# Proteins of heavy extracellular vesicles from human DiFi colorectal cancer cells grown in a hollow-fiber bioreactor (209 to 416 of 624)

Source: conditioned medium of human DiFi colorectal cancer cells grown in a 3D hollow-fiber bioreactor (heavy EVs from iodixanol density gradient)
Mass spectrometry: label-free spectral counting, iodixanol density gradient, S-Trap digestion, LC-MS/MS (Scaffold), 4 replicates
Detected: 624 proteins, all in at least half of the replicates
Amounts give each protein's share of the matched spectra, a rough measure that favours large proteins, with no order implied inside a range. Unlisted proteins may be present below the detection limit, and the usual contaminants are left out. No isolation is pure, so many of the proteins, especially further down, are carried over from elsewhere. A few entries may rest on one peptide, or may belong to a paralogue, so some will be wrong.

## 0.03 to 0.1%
ABCC3 ATP-binding cassette sub-family C member 3 [O15438]; usual location: basolateral cell membrane and basal cell membrane
ACE2 Angiotensin-converting enzyme 2 [Q9BYF1]; usual location: secreted and cell membrane
ACP2 Lysosomal acid phosphatase [P11117]; usual location: lysosome
ACP3 Prostatic acid phosphatase [P15309]; usual location: secreted and cell membrane
ADAM15 Disintegrin and metalloproteinase domain-containing protein 15 [Q13444]; usual location: endomembrane system and cell junction
ALDOC Fructose-bisphosphate aldolase C [P09972]
ANO6 Anoctamin-6 [Q4KMQ2]; usual location: cell membrane
ANXA13 Annexin A13 [P27216]; usual location: apical cell membrane and cell membrane
ANXA7 Annexin A7 [P20073]
AOC1 Diamine oxidase [copper-containing] [P19801]; usual location: secreted and extracellular space
APMAP Adipocyte plasma membrane-associated protein [Q9HDC9]; usual location: membrane
ARF6 ADP-ribosylation factor 6 [P62330]; usual location: cytoplasm and cytosol
ARL8B ADP-ribosylation factor-like protein 8B [Q9NVJ2]; usual location: late endosome membrane and lysosome
ATP6V0A2 V-type proton ATPase 116 kDa subunit a 2 [Q9Y487]; usual location: cell membrane and endosome membrane
ATP8B1 Phospholipid-transporting ATPase IC [O43520]; usual location: cell membrane and apical cell membrane
B2M Beta-2-microglobulin [P61769]; usual location: secreted and cell surface
BCAP31 B-cell receptor-associated protein 31 [P51572]; usual location: endoplasmic reticulum
CAP1 Adenylyl cyclase-associated protein 1 [Q01518]; usual location: cell membrane
CAPN1 Calpain-1 catalytic subunit [P07384]; usual location: cytoplasm and cell membrane
CAT Catalase [P04040]; usual location: peroxisome
CD151 CD151 antigen [P48509]; usual location: cell membrane
CD276 CD276 antigen [Q5ZPR3]; usual location: membrane
CD44 CD44 antigen [P16070]; usual location: cell membrane and cell projection
CD82 CD82 antigen [P27701]; usual location: cell membrane and cytoplasmic vesicle
CDH17 Cadherin-17 [Q12864]; usual location: cell membrane
CFL1 Cofilin-1 [P23528]; usual location: nucleus and cytoplasm
CLDN4 Claudin-4 [O14493]; usual location: cell junction and tight junction
CLN3 Battenin [Q13286]; usual location: lysosome and late endosome
CNP 2',3'-cyclic-nucleotide 3'-phosphodiesterase [P09543]; usual location: membrane and melanosome
CPD Carboxypeptidase D [O75976]; usual location: cell membrane
CTSA Lysosomal protective protein [P10619]; usual location: lysosome
CYP2S1 Cytochrome P450 2S1 [Q96SQ9]; usual location: endoplasmic reticulum and microsome membrane
DIP2B Disco-interacting protein 2 homolog B [Q9P265]; usual location: cell projection and dendrite
DLG1 Disks large homolog 1 [Q12959]; usual location: cell membrane and basolateral cell membrane
DMBT1 Scavenger receptor cysteine-rich domain-containing protein DMBT1 [Q9UGM3]; usual location: secreted
DPP7 Dipeptidyl peptidase 2 [Q9UHL4]; usual location: lysosome and cytoplasmic vesicle
ECE1 Endothelin-converting enzyme 1 [P42892]; usual location: cell membrane
EEF1A1 Elongation factor 1-alpha 1 [P68104]; usual location: cytoplasm and nucleus
EEF2 Elongation factor 2 [P13639]; usual location: cytoplasm and nucleus
ENO1 Alpha-enolase [P06733]; usual location: cytoplasm and cell membrane
ENPP4 Bis(5'-adenosyl)-triphosphatase ENPP4 [Q9Y6X5]; usual location: cell membrane
ENTPD2 Ectonucleoside triphosphate diphosphohydrolase 2 [Q9Y5L3]; usual location: cell membrane and endoplasmic reticulum
EPHB3 Ephrin type-B receptor 3 [P54753]; usual location: cell membrane and cell projection
EPS8L3 Epidermal growth factor receptor kinase substrate 8-like protein 3 [Q8TE67]; usual location: cytoplasm
ERP44 Endoplasmic reticulum resident protein 44 [Q9BS26]; usual location: endoplasmic reticulum
FAM3C Protein FAM3C [Q92520]; usual location: secreted and cytoplasmic vesicle
FARP1 FERM, ARHGEF and pleckstrin domain-containing protein 1 [Q9Y4F1]; usual location: cell membrane and synapse
FLNB Filamin-B [O75369]; usual location: cytoplasm and cell cortex
FLOT1 Flotillin-1 [O75955]; usual location: cell membrane and endosome
FN1 Fibronectin [P02751]; usual location: secreted and extracellular space
FYN Tyrosine-protein kinase Fyn [P06241]; usual location: cytoplasm and nucleus
GALNT2 Polypeptide N-acetylgalactosaminyltransferase 2 [Q10471]; usual location: Golgi and secreted
GALNT4 Polypeptide N-acetylgalactosaminyltransferase 4 [Q8N4A0]; usual location: Golgi
GALNT7 N-acetylgalactosaminyltransferase 7 [Q86SF2]; usual location: Golgi
GLG1 Golgi apparatus protein 1 [Q92896]; usual location: Golgi and cytoplasm
GLMP Glycosylated lysosomal membrane protein [Q8WWB7]; usual location: lysosome
GNAI1 Guanine nucleotide-binding protein G(i) subunit alpha-1 [P63096]; usual location: nucleus and cytoplasm
GNAI2 Guanine nucleotide-binding protein G(i) subunit alpha-2 [P04899]; usual location: cytoplasm and cytoskeleton
GNAI3 Guanine nucleotide-binding protein G(i) subunit alpha-3 [P08754]; usual location: cytoplasm and cell membrane
GNAS Guanine nucleotide-binding protein G(s) subunit alpha isoforms XLas [Q5JWF2]; usual location: cell membrane and apical cell membrane
GPA33 Cell surface A33 antigen [Q99795]; usual location: membrane
GPRC5A Retinoic acid-induced protein 3 [Q8NFJ5]; usual location: cell membrane and cytoplasmic vesicle membrane
GSN Gelsolin [P06396]; usual location: cytoplasm and cytoskeleton
GSR Glutathione reductase, mitochondrial [P00390]; usual location: mitochondrion and cytoplasm
H3-7 Histone H3-7 [Q5TEC6]; usual location: nucleus and chromosome
HLA-C HLA class I histocompatibility antigen, C alpha chain [P10321]; usual location: cell membrane and endoplasmic reticulum
IGF1R Insulin-like growth factor 1 receptor [P08069]; usual location: cell membrane
IQGAP1 Ras GTPase-activating-like protein IQGAP1 [P46940]; usual location: cell membrane and nucleus
ITGA3 Integrin alpha-3 [P26006]; usual location: cell membrane and cell projection
ITGA5 Integrin alpha-5 [P08648]; usual location: cell membrane and cell junction
JAG1 Protein jagged-1 [P78504]; usual location: membrane and cell membrane
JUP Junction plakoglobin [P14923]; usual location: cell junction and adherens junction
KCNN4 Intermediate conductance calcium-activated potassium channel protein 4 [O15554]; usual location: cell membrane and cell projection
KDELR1 ER lumen protein-retaining receptor 1 [P24390]; usual location: Golgi and cytoplasmic vesicle
KDELR2 ER lumen protein-retaining receptor 2 [P33947]; usual location: endoplasmic reticulum and Golgi
LDHB L-lactate dehydrogenase B chain [P07195]; usual location: cytoplasm and mitochondrion
LMBRD1 Lysosomal cobalamin transport escort protein LMBD1 [Q9NUN5]; usual location: endoplasmic reticulum and lysosome
MACC1 Metastasis-associated in colon cancer protein 1 [Q6ZN28]; usual location: cytoplasm and nucleus
MDH1 Malate dehydrogenase, cytoplasmic [P40925]; usual location: cytoplasm and cytosol
MPZL1 Myelin protein zero-like protein 1 [O95297]; usual location: membrane
MYL12A Myosin regulatory light chain 12A [P19105]
MYL6 Myosin light polypeptide 6 [P60660]
NAGLU Alpha-N-acetylglucosaminidase [P54802]; usual location: lysosome
NIPSNAP3A Protein NipSnap homolog 3A [Q9UFN0]; usual location: cytoplasm and cytosol
PDIA4 Protein disulfide-isomerase A4 [P13667]; usual location: endoplasmic reticulum and melanosome
PEPD Xaa-Pro dipeptidase [P12955]
PERP p53 apoptosis effector related to PMP-22 [Q96FX8]; usual location: cell junction and desmosome
PFN1 Profilin-1 [P07737]; usual location: cytoplasm and cytoskeleton
PGK1 Phosphoglycerate kinase 1 [P00558]; usual location: cytoplasm and cytosol
PIP4P1 Type 1 phosphatidylinositol 4,5-bisphosphate 4-phosphatase [Q86T03]; usual location: late endosome membrane and lysosome
PKM Pyruvate kinase PKM [P14618]; usual location: cytoplasm and nucleus
PLA2G2A Phospholipase A2, membrane associated [P14555]; usual location: secreted and cell membrane
PLD3 5'-3' exonuclease PLD3 [Q8IV08]; usual location: endoplasmic reticulum and lysosome
PLEK2 Pleckstrin-2 [Q9NYT0]; usual location: cell projection and lamellipodium membrane
PLSCR1 Phospholipid scramblase 1 [O15162]; usual location: cell membrane and nucleus
PLSCR3 Phospholipid scramblase 3 [Q9NRY6]; usual location: mitochondrion and nucleus
POTEE POTE ankyrin domain family member E [Q6S8J3]
PRDX1 Peroxiredoxin-1 [Q06830]; usual location: cytoplasm and melanosome
PRDX5 Peroxiredoxin-5, mitochondrial [P30044]; usual location: mitochondrion and cytoplasm
PRSS8 Prostasin [Q16651]; usual location: cell membrane and secreted
PTPRD Receptor-type tyrosine-protein phosphatase delta [P23468]; usual location: membrane
PTTG1IP Pituitary tumor-transforming gene 1 protein-interacting protein [P53801]; usual location: membrane and cytoplasm
RAB10 Ras-related protein Rab-10 [P61026]; usual location: cytoplasmic vesicle membrane and Golgi
RAB1A Ras-related protein Rab-1A [P62820]; usual location: Golgi and endoplasmic reticulum
RAB35 Ras-related protein Rab-35 [Q15286]; usual location: cell membrane and membrane
RAB5C Ras-related protein Rab-5C [P51148]; usual location: cell membrane and early endosome membrane
RALA Ras-related protein Ral-A [P11233]; usual location: cell membrane and cleavage furrow
RALB Ras-related protein Ral-B [P11234]; usual location: cell membrane and midbody
RAP1B Ras-related protein Rap-1b [P61224]; usual location: cell membrane and cytoplasm
RHOB Rho-related GTP-binding protein RhoB [P62745]; usual location: late endosome membrane and cell membrane
RNF128 E3 ubiquitin-protein ligase RNF128 [Q8TEB7]; usual location: cytoplasm and endomembrane system
RNF149 E3 ubiquitin-protein ligase RNF149 [Q8NC42]; usual location: membrane
RPL18 Large ribosomal subunit protein eL18 [Q07020]; usual location: cytoplasm and cytosol
RPS2 Small ribosomal subunit protein uS5 [P15880]; usual location: cytoplasm and nucleus
RRAS Ras-related protein R-Ras [P10301]; usual location: cell membrane
S100A11 Protein S100-A11 [P31949]; usual location: cytoplasm and nucleus
S100A16 Protein S100-A16 [Q96FQ6]; usual location: nucleus and nucleolus
S100A4 Protein S100-A4 [P26447]; usual location: secreted and nucleus
SERINC1 Serine incorporator 1 [Q9NRX5]; usual location: endoplasmic reticulum
SERPINB1 Leukocyte elastase inhibitor [P30740]; usual location: secreted and cytoplasm
SGSH N-sulphoglucosamine sulphohydrolase [P51688]; usual location: lysosome
SLC38A1 Sodium-coupled neutral amino acid symporter 1 [Q9H2H9]; usual location: cell membrane
SLC38A2 Sodium-coupled neutral amino acid symporter 2 [Q96QD8]; usual location: cell membrane
SLC39A14 Metal cation symporter ZIP14 [Q15043]; usual location: cell membrane and apical cell membrane
SLC52A2 Solute carrier family 52, riboflavin transporter, member 2 [Q9HAB3]; usual location: cell membrane
SLC5A6 Sodium-dependent multivitamin transporter [Q9Y289]; usual location: cell membrane and apical cell membrane
SLCO3A1 Solute carrier organic anion transporter family member 3A1 [Q9UIG8]; usual location: basolateral cell membrane and apical cell membrane
SORL1 Sortilin-related receptor [Q92673]; usual location: Golgi and endosome membrane
SUB1 Activated RNA polymerase II transcriptional coactivator p15 [P53999]; usual location: nucleus
TALDO1 Transaldolase [P37837]; usual location: nucleus and cytoplasm
TFRC Transferrin receptor protein 1 [P02786]; usual location: cell membrane and melanosome
THBS1 Thrombospondin-1 [P07996]; usual location: secreted and cell surface
TMED10 Transmembrane emp24 domain-containing protein 10 [P49755]; usual location: endoplasmic reticulum and Golgi
TMED7 Transmembrane emp24 domain-containing protein 7 [Q9Y3B3]; usual location: endoplasmic reticulum and Golgi
TMEM106B Transmembrane protein 106B [Q9NUM4]; usual location: late endosome membrane and lysosome
TMEM176A Transmembrane protein 176A [Q96HP8]; usual location: membrane
TMEM176B Transmembrane protein 176B [Q3YBM2]; usual location: nucleus
TMEM30B Cell cycle control protein 50B [Q3MIR4]; usual location: cell membrane
TOLLIP Toll-interacting protein [Q9H0E2]; usual location: cytoplasm and endosome
TOP1 DNA topoisomerase 1 [P11387]; usual location: nucleus and nucleolus
TSG101 Tumor susceptibility gene 101 protein [Q99816]; usual location: cytoplasm and early endosome membrane
TSN Translin [Q15631]; usual location: cytoplasm and nucleus
TSPAN1 Tetraspanin-1 [O60635]; usual location: cell membrane and lysosome
TSPAN13 Tetraspanin-13 [O95857]; usual location: membrane
TSPAN14 Tetraspanin-14 [Q8NG11]; usual location: cell membrane
TSPAN15 Tetraspanin-15 [O95858]; usual location: cell membrane and late endosome membrane
TSPAN3 Tetraspanin-3 [O60637]; usual location: membrane
UGP2 UTP--glucose-1-phosphate uridylyltransferase [Q16851]; usual location: cytoplasm
VAMP8 Vesicle-associated membrane protein 8 [Q9BV40]; usual location: lysosome and early endosome membrane
VAV3 Guanine nucleotide exchange factor VAV3 [Q9UKW4]
VCL Vinculin [P18206]; usual location: cell membrane and cell junction
VDAC1 Non-selective voltage-gated ion channel VDAC1 [P21796]; usual location: mitochondrion and cell membrane
YES1 Tyrosine-protein kinase Yes [P07947]; usual location: cell membrane and cytoplasm
YWHAB 14-3-3 protein beta/alpha [P31946]; usual location: cytoplasm and melanosome
YWHAE 14-3-3 protein epsilon [P62258]; usual location: nucleus and cytoplasm
YWHAG 14-3-3 protein gamma [P61981]; usual location: cytoplasm and cytosol
YWHAQ 14-3-3 protein theta [P27348]; usual location: cytoplasm
ZDHHC20 Palmitoyltransferase ZDHHC20 [Q5W0Z9]; usual location: Golgi and cell membrane
ZDHHC9 Palmitoyltransferase ZDHHC9 [Q9Y397]; usual location: endoplasmic reticulum and Golgi

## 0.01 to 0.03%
AIMP1 Aminoacyl tRNA synthase complex-interacting multifunctional protein 1 [Q12904]; usual location: nucleus and cytoplasm
ATP6V1A V-type proton ATPase catalytic subunit A [P38606]; usual location: cytoplasm and cytosol
AZGP1 Zinc-alpha-2-glycoprotein [P25311]; usual location: secreted
CA12 Carbonic anhydrase 12 [O43570]; usual location: membrane and cell membrane
CD55 Complement decay-accelerating factor [P08174]; usual location: cell membrane and secreted
CLCN5 H(+)/Cl(-) exchange transporter 5 [P51795]; usual location: Golgi and endosome membrane
CLRN3 Clarin-3 [Q8NCR9]; usual location: membrane
CPNE3 Copine-3 [O75131]; usual location: nucleus and cytoplasm
DLST Dihydrolipoyllysine-residue succinyltransferase component of 2-oxoglutarate dehydrogenase complex, mitochondrial [P36957]; usual location: mitochondrion and nucleus
DNASE1L1 Deoxyribonuclease-1-like 1 [P49184]; usual location: endoplasmic reticulum
EPHA2 Ephrin type-A receptor 2 [P29317]; usual location: cell membrane and cell projection
ETFA Electron transfer flavoprotein subunit alpha, mitochondrial [P13804]; usual location: mitochondrion
FAM171A1 Protein FAM171A1 [Q5VUB5]; usual location: cell membrane
FOLR1 Folate receptor alpha [P15328]; usual location: cell membrane and apical cell membrane
FUT8 Alpha-(1,6)-fucosyltransferase [Q9BYC5]; usual location: Golgi
GALNT6 Polypeptide N-acetylgalactosaminyltransferase 6 [Q8NCL4]; usual location: Golgi
GJB1 Gap junction beta-1 protein [P08034]; usual location: cell membrane and cell junction
GNA11 Guanine nucleotide-binding protein subunit alpha-11 [P29992]; usual location: cell membrane and cytoplasm
GNS N-acetylglucosamine-6-sulfatase [P15586]; usual location: lysosome
GRN Progranulin [P28799]; usual location: secreted and lysosome
HLA-A HLA class I histocompatibility antigen, A alpha chain [P04439]; usual location: cell membrane and endoplasmic reticulum
ITGB6 Integrin beta-6 [P18564]; usual location: cell membrane and cell junction
KRT8 Keratin, type II cytoskeletal 8 [P05787]; usual location: cytoplasm and nucleus
LAMTOR3 Ragulator complex protein LAMTOR3 [Q9UHA4]; usual location: late endosome membrane
LYPD8 Ly6/PLAUR domain-containing protein 8 [Q6UX82]; usual location: cell membrane and secreted
MFSD8 Major facilitator superfamily domain-containing protein 8 [Q8NHS3]; usual location: endosome membrane and lysosome
MVB12B Multivesicular body subunit 12B [Q9H7P6]; usual location: endosome and late endosome membrane
MYO1D Unconventional myosin-Id [O94832]; usual location: cytoplasm and perikaryon
PCYOX1 Prenylcysteine oxidase 1 [Q9UHG3]; usual location: lysosome
PLXNB1 Plexin-B1 [O43157]; usual location: cell membrane and secreted
PRDX2 Peroxiredoxin-2 [P32119]; usual location: cytoplasm
PSMB9 Proteasome subunit beta type-9 [P28065]; usual location: cytoplasm and nucleus
PTPRA Receptor-type tyrosine-protein phosphatase alpha [P18433]; usual location: cell membrane and cell junction
RAP1A Ras-related protein Rap-1A [P62834]; usual location: cell membrane and cytoplasm
RAP2A Ras-related protein Rap-2a [P10114]; usual location: midbody and cell projection
RPL24 Large ribosomal subunit protein eL24 [P83731]; usual location: cytoplasm
RPL7 Large ribosomal subunit protein uL30 [P18124]; usual location: cytoplasm
RPN1 Dolichyl-diphosphooligosaccharide--protein glycosyltransferase subunit 1 [P04843]; usual location: endoplasmic reticulum and melanosome
SLC19A1 Reduced folate transporter [P41440]; usual location: cell membrane and apical cell membrane
SLC2A8 Solute carrier family 2, facilitated glucose transporter member 8 [Q9NY64]; usual location: cell membrane and cytoplasmic vesicle membrane
SLC30A1 Proton-coupled zinc antiporter SLC30A1 [Q9Y6M5]; usual location: cell membrane and basolateral cell membrane
SLC35B2 Adenosine 3'-phospho 5'-phosphosulfate transporter 1 [Q8TB61]; usual location: Golgi
SLC35F6 Solute carrier family 35 member F6 [Q8N357]; usual location: mitochondrion and lysosome
SLC6A6 Sodium- and chloride-dependent taurine transporter [P31641]; usual location: cell membrane
SNRPE Small nuclear ribonucleoprotein E [P62304]; usual location: cytoplasm and cytosol
SRC Proto-oncogene tyrosine-protein kinase Src [P12931]; usual location: cell membrane and mitochondrion
TXN Thioredoxin [P10599]; usual location: nucleus and cytoplasm
UBE2D3 Ubiquitin-conjugating enzyme E2 D3 [P61077]; usual location: cell membrane and endosome membrane
VIL1 Villin-1 [P09327]; usual location: cytoplasm and cytoskeleton